# CD630_07560 (Nitroreductase), Clostridioides difficile

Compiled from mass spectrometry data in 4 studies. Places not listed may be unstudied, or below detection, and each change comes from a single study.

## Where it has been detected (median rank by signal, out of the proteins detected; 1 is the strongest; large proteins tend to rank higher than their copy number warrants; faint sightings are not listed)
cultured cells | no. 470 of 1600 (3 studies, 390 to 1300)
cultured cells (Clostridioides difficile with Agathobacter rectalis) | no. 1000 of 1700 (1 study)

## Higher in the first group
Clostridioides difficile 630 grown anaerobically in mGAM medium | co-culture with Agathobacter rectalis vs mono-culture | 1.5x (n=4)
spores of Clostridioides difficile 630 vs vegetative cells of Clostridioides difficile 630 grown in culture | spores vs vegetative cells | 1.9x (n=3)